NCLN (Nicalin), Sus scrofa

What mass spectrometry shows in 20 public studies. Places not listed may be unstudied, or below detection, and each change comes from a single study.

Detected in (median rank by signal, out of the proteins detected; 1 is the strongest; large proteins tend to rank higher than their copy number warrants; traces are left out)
* anterior pituitary cells [rank 720 of 6400 (1 study)]
* oocytes [rank 390 of 1700 (1 study)]
* pancreatic ductal organoids [rank 1300 of 8300 (1 study)]
* granulosa cells [rank 920 of 3700 (2 studies, 490 to 1300)]
* pancreas [rank 1200 of 6500 (2 studies, 1200 to 1300)]
* liver [rank 1000 of 3700 (2 studies, 990 to 1100)]
* pituitary gland [rank 1400 of 6400 (1 study)]
* IPEC-J2 cells [rank 800 of 2000 (1 study)]
* cecum [rank 1100 of 3500 (1 study)]
* IPEC-J2 cells (Sus scrofa with Salmonella enterica) [rank 940 of 2100 (1 study)]
* lung [rank 1600 of 6100 (1 study)]
* proximal colon [rank 1400 of 3500 (1 study)]
* jejunum [rank 1400 of 3500 (1 study)]
* kidney [rank 1400 of 3300 (1 study)]
* breast [rank 1100 of 2200 (1 study)]
* endometrium [rank 1800 of 5100 (1 study)]
* artery [rank 1200 of 2100 (1 study)]
* lung [rank 1800 of 4600 (1 study)]
* right atrium [rank 2500 of 5200 (1 study)]
* longissimus dorsi muscle [rank 2500 of 5100 (1 study)]
* left atrium [rank 2600 of 5200 (1 study)]
* duodenum [rank 2100 of 3500 (1 study)]
* left ventricle [rank 2600 of 5000 (1 study)]
* right ventricle [rank 2700 of 5000 (1 study)]
* cerebral cortex [rank 2900 of 4600 (1 study)]
* caudate nucleus [rank 3200 of 5100 (1 study)]

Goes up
* longissimus dorsi muscle of large-body Lijiang pigs | 6 months vs 0 months old, large-body Lijiang pigs | 1.8-fold (n=3)
* longissimus dorsi muscle of small-body Lijiang pigs | 6 months vs 0 months old, small-body Lijiang pigs | 1.7-fold (n=3)